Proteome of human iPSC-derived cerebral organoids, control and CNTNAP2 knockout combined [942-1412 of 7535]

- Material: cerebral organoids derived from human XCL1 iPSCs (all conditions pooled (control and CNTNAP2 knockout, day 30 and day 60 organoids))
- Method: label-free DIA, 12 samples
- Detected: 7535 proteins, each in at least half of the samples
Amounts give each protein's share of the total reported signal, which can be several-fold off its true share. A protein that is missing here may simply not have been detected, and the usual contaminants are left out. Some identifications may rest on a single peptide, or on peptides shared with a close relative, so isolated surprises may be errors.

rank	gene	amount (%)	seen in
942	STRAP	0.016	12/12
943	EIF4G1	0.016	12/12
944	RAB35	0.016	12/12
945	TOMM40	0.016	12/12
946	SMARCC1	0.016	12/12
947	STMN2	0.016	12/12
948	CPNE3	0.016	12/12
949	ELOB	0.015	12/12
950	LMAN1	0.015	12/12
951	VTA1	0.015	12/12
952	MCAM	0.015	12/12
953	MPST	0.015	12/12
954	COL5A1	0.015	12/12
955	TMX1	0.015	12/12
956	MYG1	0.015	12/12
957	PLEC	0.015	12/12
958	GATM	0.015	12/12
959	ABCF2	0.015	12/12
960	PPP1R18	0.015	12/12
961	PPT1	0.015	12/12
962	RPS27	0.015	12/12
963	RAB10	0.015	12/12
964	PHPT1	0.015	12/12
965	PIN1	0.015	12/12
966	SNCG	0.015	12/12
967	TPPP3	0.015	12/12
968	TECR	0.015	12/12
969	VPS35	0.015	12/12
970	DDX46	0.015	12/12
971	DACH1	0.015	12/12
972	DAZAP1	0.015	12/12
973	CLIC4	0.015	12/12
974	SCCPDH	0.015	12/12
975	GATAD1	0.015	12/12
976	GGH	0.015	12/12
977	C1QBP	0.015	12/12
978	CNP	0.015	12/12
979	STK39	0.015	12/12
980	COX5A	0.015	12/12
981	CETN2	0.015	12/12
982	RO60	0.015	12/12
983	ENOPH1	0.015	12/12
984	POLDIP3	0.015	12/12
985	UBTF	0.015	12/12
986	THRAP3	0.015	12/12
987	UGGT1	0.015	12/12
988	SLC16A3	0.015	12/12
989	EPB41L2	0.015	12/12
990	SMARCE1	0.015	12/12
991	HDAC6	0.015	12/12
992	DECR1	0.015	12/12
993	SMARCC2	0.015	12/12
994	PFAS	0.015	12/12
995	LETM1	0.015	12/12
996	PNN	0.015	12/12
997	ALDH3A2	0.015	12/12
998	SLC25A13	0.015	12/12
999	CHD4	0.015	12/12
1000	PPP2R2A	0.015	12/12
1001	SCAMP1	0.015	12/12
1002	EIF3G	0.015	12/12
1003	CPSF6	0.015	12/12
1004	RIC8A	0.015	12/12
1005	NAE1	0.015	12/12
1006	DR1	0.014	12/12
1007	RPA1	0.014	12/12
1008	ACADVL	0.014	12/12
1009	UBE2M	0.014	12/12
1010	EIF3D	0.014	12/12
1011	RSL1D1	0.014	12/12
1012	PDCD6IP	0.014	12/12
1013	ALDH18A1	0.014	12/12
1014	EPB41L3	0.014	12/12
1015	PFDN5	0.014	12/12
1016	GART	0.014	12/12
1017	DLD	0.014	12/12
1018	SH3PXD2B	0.014	12/12
1019	FBLN1	0.014	12/12
1020	UFD1	0.014	12/12
1021	PYGM	0.014	12/12
1022	AP2A1	0.014	12/12
1023	SEPTIN5	0.014	12/12
1024	ATAD2	0.014	12/12
1025	UGP2	0.014	12/12
1026	RRM1	0.014	12/12
1027	PON2	0.014	12/12
1028	ADSS2	0.014	12/12
1029	UBAP2L	0.014	12/12
1030	MYLPF	0.014	7/12
1031	PSMD8	0.014	12/12
1032	TGFBI	0.014	11/12
1033	PCMT1	0.014	12/12
1034	NCBP2	0.014	12/12
1035	GNG2	0.014	12/12
1036	GMPS	0.014	12/12
1037	MESD	0.014	12/12
1038	BTF3L4	0.014	12/12
1039	RBM25	0.014	12/12
1040	TFG	0.014	12/12
1041	PAFAH1B2	0.014	12/12
1042	IARS1	0.014	12/12
1043	ACO1	0.014	12/12
1044	ENAH	0.014	12/12
1045	RAB21	0.014	12/12
1046	SEPTIN6	0.014	12/12
1047	CZIB	0.014	12/12
1048	RAB3A	0.014	12/12
1049	UL26	0.014	10/12
1050	SEPHS1	0.014	12/12
1051	KIF5C	0.014	12/12
1052	ECHS1	0.014	12/12
1053	CPXM1	0.014	12/12
1054	RANBP3	0.014	12/12
1055	SAE1	0.014	12/12
1056	EIF3I	0.014	12/12
1057	IGF2BP3	0.014	12/12
1058	CARM1	0.014	12/12
1059	RHOA	0.014	12/12
1060	RAB1B	0.014	12/12
1061	RPRD1B	0.014	12/12
1062	PLOD2	0.014	12/12
1063	CHTOP	0.014	12/12
1064	ARID1A	0.014	12/12
1065	ETFB	0.014	12/12
1066	GOLGB1	0.014	12/12
1067	RDX	0.014	12/12
1068	RPS17	0.014	12/12
1069	LMCD1	0.014	12/12
1070	UBE2K	0.014	12/12
1071	ACADM	0.014	12/12
1072	PPP3CB	0.014	12/12
1073	NDUFA10	0.014	12/12
1074	ATP6V1E1	0.013	12/12
1075	PPP1CC	0.013	12/12
1076	OR1M1	0.013	12/12
1077	PRMT1	0.013	12/12
1078	PPIE	0.013	12/12
1079	PSMF1	0.013	12/12
1080	ABCE1	0.013	12/12
1081	CTSB	0.013	12/12
1082	SLC3A2	0.013	12/12
1083	PFKL	0.013	12/12
1084	GPC2	0.013	12/12
1085	MCM4	0.013	12/12
1086	ECI1	0.013	12/12
1087	SUMO1	0.013	12/12
1088	SF3A3	0.013	12/12
1089	SF3A2	0.013	12/12
1090	SCP2	0.013	12/12
1091	MCTS1	0.013	12/12
1092	EXOC8	0.013	12/12
1093	PSMD1	0.013	12/12
1094	ARPC1A	0.013	12/12
1095	CHCHD3	0.013	12/12
1096	ACTN1	0.013	12/12
1097	PPP3CA	0.013	12/12
1098	OGDH	0.013	12/12
1099	ALDH6A1	0.013	12/12
1100	SORD	0.013	12/12
1101	EIF2B1	0.013	12/12
1102	PRPSAP1	0.013	12/12
1103	PHF5A	0.013	12/12
1104	VANGL2	0.013	12/12
1105	TLN1	0.013	12/12
1106	PRKAR2A	0.013	12/12
1107	USP7	0.013	12/12
1108	GSS	0.013	12/12
1109	PSPH	0.013	12/12
1110	PRPF31	0.013	12/12
1111	SRC	0.013	12/12
1112	NAMPT	0.013	12/12
1113	WTAP	0.013	12/12
1114	LAP3	0.013	12/12
1115	HADH	0.013	12/12
1116	FBXW7	0.013	12/12
1117	CD276	0.013	12/12
1118	PDCD5	0.013	12/12
1119	OSBP	0.013	12/12
1120	TIPRL	0.013	12/12
1121	IQGAP1	0.013	12/12
1122	EIF3M	0.013	12/12
1123	CAD	0.013	12/12
1124	ME2	0.013	12/12
1125	PRKAR1A	0.013	12/12
1126	CYRIB	0.013	12/12
1127	PSMD4	0.013	12/12
1128	TXNDC12	0.013	12/12
1129	CA2	0.013	12/12
1130	AK3	0.013	12/12
1131	COPZ1	0.013	12/12
1132	COPS6	0.013	12/12
1133	MECP2	0.013	12/12
1134	LMAN2	0.013	12/12
1135	SDC1	0.013	12/12
1136	OXCT1	0.013	12/12
1137	LAMP1	0.013	12/12
1138	ATXN10	0.013	12/12
1139	PRPS1	0.013	12/12
1140	HSPG2	0.013	12/12
1141	IRGQ	0.013	12/12
1142	NBEA	0.013	12/12
1143	CDC42EP4	0.013	12/12
1144	DNAJB1	0.013	12/12
1145	VBP1	0.013	12/12
1146	AP2A2	0.013	12/12
1147	UBXN1	0.013	12/12
1148	FTH1	0.013	12/12
1149	FABP3	0.013	12/12
1150	ADRM1	0.013	12/12
1151	PLIN2	0.012	12/12
1152	PRKAR2B	0.012	12/12
1153	LAMA2	0.012	12/12
1154	SMU1	0.012	12/12
1155	PTPN23	0.012	12/12
1156	ARHGAP1	0.012	12/12
1157	STX12	0.012	12/12
1158	SLC9A3R1	0.012	12/12
1159	HNRNPLL	0.012	12/12
1160	PDXP	0.012	12/12
1161	PPP1R7	0.012	12/12
1162	SDCBP	0.012	12/12
1163	NIPSNAP2	0.012	12/12
1164	FLOT2	0.012	12/12
1165	PGM2L1	0.012	12/12
1166	DYNLL2	0.012	12/12
1167	SYNE2	0.012	12/12
1168	EFNB1	0.012	12/12
1169	PLCG1	0.012	12/12
1170	TMEM256	0.012	12/12
1171	SEPTIN3	0.012	12/12
1172	NCALD	0.012	12/12
1173	PRMT5	0.012	12/12
1174	SRRT	0.012	12/12
1175	ADPRS	0.012	12/12
1176	PPAT	0.012	12/12
1177	WNT1	0.012	9/12
1178	POR	0.012	12/12
1179	TP53I3	0.012	12/12
1180	FUBP3	0.012	12/12
1181	HMGN2	0.012	12/12
1182	PBX3	0.012	12/12
1183	CUL3	0.012	12/12
1184	TMEM97	0.012	12/12
1185	RPL37A	0.012	12/12
1186	ABI2	0.012	12/12
1187	HNRNPA1	0.012	12/12
1188	FARSA	0.012	12/12
1189	WDR18	0.012	12/12
1190	VPS4A	0.012	12/12
1191	TNNT1	0.012	12/12
1192	SKP1	0.012	12/12
1193	NID2	0.012	11/12
1194	RAB5B	0.012	12/12
1195	QARS1	0.012	12/12
1196	RALA	0.012	12/12
1197	MYH3	0.012	12/12
1198	BCAT1	0.012	12/12
1199	TCOF1	0.012	12/12
1200	RBM12	0.012	12/12
1201	MAT2B	0.012	12/12
1202	SDHB	0.012	12/12
1203	TMED9	0.012	12/12
1204	ARL6IP1	0.012	12/12
1205	FIP1L1	0.012	12/12
1206	AGRN	0.012	12/12
1207	RAP1A	0.012	12/12
1208	TOMM22	0.012	12/12
1209	STXBP1	0.012	12/12
1210	PCYOX1	0.012	12/12
1211	RPS29	0.012	12/12
1212	SRRM1	0.012	12/12
1213	SFRP1	0.012	12/12
1214	HDGFL3	0.012	12/12
1215	CELF1	0.012	12/12
1216	XPNPEP1	0.012	12/12
1217	AFDN	0.012	12/12
1218	G3BP1	0.012	12/12
1219	SEC61A1	0.012	12/12
1220	SELENOH	0.012	12/12
1221	ATXN2L	0.012	12/12
1222	OGT	0.012	12/12
1223	TCEA1	0.012	12/12
1224	DLGAP4	0.012	12/12
1225	ZNF326	0.012	12/12
1226	SLC25A4	0.012	12/12
1227	EIF5B	0.012	12/12
1228	HNRNPH2	0.012	12/12
1229	COMT	0.012	12/12
1230	PPP1CA	0.012	12/12
1231	PIN4	0.011	12/12
1232	FIS1	0.011	12/12
1233	AMPD2	0.011	12/12
1234	EHD1	0.011	12/12
1235	HCFC1	0.011	12/12
1236	SELENBP1	0.011	12/12
1237	NTPCR	0.011	12/12
1238	PGM3	0.011	12/12
1239	RNPEP	0.011	12/12
1240	IKZF1	0.011	10/12
1241	LUC7L2	0.011	12/12
1242	COPS2	0.011	12/12
1243	SOGA1	0.011	12/12
1244	HCLS1	0.011	8/12
1245	CFDP1	0.011	12/12
1246	CLTA	0.011	12/12
1247	ELP1	0.011	12/12
1248	AP2M1	0.011	12/12
1249	GSPT1	0.011	12/12
1250	RFC2	0.011	12/12
1251	SAR1B	0.011	12/12
1252	SREK1	0.011	12/12
1253	ATP2B4	0.011	12/12
1254	PTPN11	0.011	12/12
1255	PREB	0.011	12/12
1256	LZTFL1	0.011	12/12
1257	REEP5	0.011	12/12
1258	LSM6	0.011	12/12
1259	MVK	0.011	12/12
1260	CCDC124	0.011	12/12
1261	MRPL58	0.011	12/12
1262	PAPSS1	0.011	12/12
1263	ZRANB2	0.011	12/12
1264	SLC25A24	0.011	12/12
1265	PITPNB	0.011	12/12
1266	SERPINB9	0.011	11/12
1267	ERLIN1	0.011	12/12
1268	AP1B1	0.011	12/12
1269	C20orf27	0.011	12/12
1270	TNC	0.011	12/12
1271	TPM2	0.011	12/12
1272	ITGB6	0.011	12/12
1273	KIF2A	0.011	12/12
1274	COPS8	0.011	12/12
1275	ACACA	0.011	12/12
1276	TXNDC17	0.011	12/12
1277	EML4	0.011	12/12
1278	FLOT1	0.011	12/12
1279	GPS1	0.011	12/12
1280	MAP6	0.011	12/12
1281	MSH2	0.011	12/12
1282	BTF3	0.011	12/12
1283	JUP	0.011	12/12
1284	PQBP1	0.011	12/12
1285	VAT1L	0.011	12/12
1286	HAGH	0.011	12/12
1287	SNX1	0.011	12/12
1288	ITGA5	0.011	12/12
1289	ATP6V0C	0.011	12/12
1290	SRSF4	0.011	12/12
1291	CARS1	0.011	12/12
1292	PSMD10	0.011	12/12
1293	UCHL3	0.011	12/12
1294	XPOT	0.011	12/12
1295	CLNS1A	0.011	12/12
1296	TXNRD1	0.011	12/12
1297	NAPB	0.011	12/12
1298	UBA3	0.011	12/12
1299	DDX42	0.011	12/12
1300	CADM1	0.011	12/12
1301	SSBP3	0.011	12/12
1302	DNM2	0.011	12/12
1303	ATP2B1	0.011	12/12
1304	OAT	0.011	12/12
1305	BAP18	0.011	12/12
1306	COL4A2	0.011	12/12
1307	MSI2	0.011	12/12
1308	NAXE	0.011	12/12
1309	LBR	0.011	12/12
1310	SNX2	0.011	12/12
1311	SNRPB2	0.011	12/12
1312	COLGALT1	0.011	12/12
1313	AP2S1	0.011	12/12
1314	UQCRQ	0.011	12/12
1315	SLC16A1	0.011	12/12
1316	SEPTIN10	0.011	12/12
1317	RRBP1	0.011	12/12
1318	IVD	0.011	12/12
1319	TPR	0.011	12/12
1320	NCKAP1	0.011	12/12
1321	CBX3	0.011	12/12
1322	CD63	0.011	12/12
1323	CNIH4	0.011	12/12
1324	SGTB	0.011	12/12
1325	ARGLU1	0.011	12/12
1326	SRSF6	0.011	12/12
1327	GNL1	0.011	12/12
1328	NDUFV2	0.011	12/12
1329	KDM1A	0.011	12/12
1330	RCC2	0.01	12/12
1331	PPA2	0.01	12/12
1332	DNAJB11	0.01	12/12
1333	ZNF132	0.01	12/12
1334	ALDH4A1	0.01	12/12
1335	GMPPB	0.01	12/12
1336	RPLP1	0.01	12/12
1337	SLIRP	0.01	12/12
1338	GPM6A	0.01	12/12
1339	MAP2K1	0.01	12/12
1340	RAP1GDS1	0.01	12/12
1341	GDAP1	0.01	12/12
1342	MAP7D1	0.01	12/12
1343	ATP1A3	0.01	12/12
1344	GNS	0.01	12/12
1345	KRAS	0.01	12/12
1346	CAP2	0.01	12/12
1347	USO1	0.01	12/12
1348	SMARCA4	0.01	12/12
1349	ATOX1	0.01	12/12
1350	PSMD14	0.01	12/12
1351	TTLL12	0.01	12/12
1352	ARPC5L	0.01	12/12
1353	RPL13A	0.01	12/12
1354	BOLA2	0.01	12/12
1355	POGZ	0.01	12/12
1356	AP3B1	0.01	12/12
1357	ADD2	0.01	12/12
1358	S100A13	0.01	12/12
1359	LRRC57	0.01	12/12
1360	COPS5	0.01	12/12
1361	KIFBP	0.01	12/12
1362	SNCA	0.01	12/12
1363	EIF3J	0.01	12/12
1364	DDX23	0.01	12/12
1365	IMPA1	0.01	12/12
1366	CYFIP2	0.01	12/12
1367	MT-CO2	0.01	12/12
1368	NCBP1	0.01	12/12
1369	MYDGF	0.01	12/12
1370	DDAH1	0.01	12/12
1371	COL2A1	0.01	12/12
1372	ATG3	0.01	12/12
1373	FXR1	0.01	12/12
1374	VAMP2	0.01	12/12
1375	SNAP25	0.01	12/12
1376	COPS7B	0.01	12/12
1377	CKAP5	0.01	12/12
1378	ERGIC1	0.01	12/12
1379	AP1M1	0.01	12/12
1380	DLAT	0.01	12/12
1381	HEBP2	0.01	12/12
1382	DNPH1	0.01	12/12
1383	ESYT1	0.01	12/12
1384	MAPRE3	0.01	12/12
1385	COX7A2	0.01	12/12
1386	ARL8B	0.01	12/12
1387	GYS1	0.01	12/12
1388	TMOD3	0.01	12/12
1389	MAD2L1	0.01	12/12
1390	DPP3	0.01	12/12
1391	FAF2	0.01	12/12
1392	ISOC1	0.01	12/12
1393	EFNB3	0.0099	12/12
1394	ZFR	0.0099	12/12
1395	GSR	0.0099	12/12
1396	SLC7A5	0.0099	12/12
1397	PCNP	0.0099	12/12
1398	NELFB	0.0099	12/12
1399	UPF1	0.0099	12/12
1400	SPCS3	0.0099	12/12
1401	S100A10	0.0099	10/12
1402	C7orf50	0.0099	12/12
1403	LSM7	0.0099	12/12
1404	FARP1	0.0098	12/12
1405	PSME2	0.0098	12/12
1406	PTPRF	0.0098	12/12
1407	SCARB2	0.0098	12/12
1408	PLAA	0.0098	12/12
1409	NMT1	0.0098	12/12
1410	ZC3H4	0.0098	12/12
1411	LARP1	0.0098	12/12
1412	TMEM263	0.0098	12/12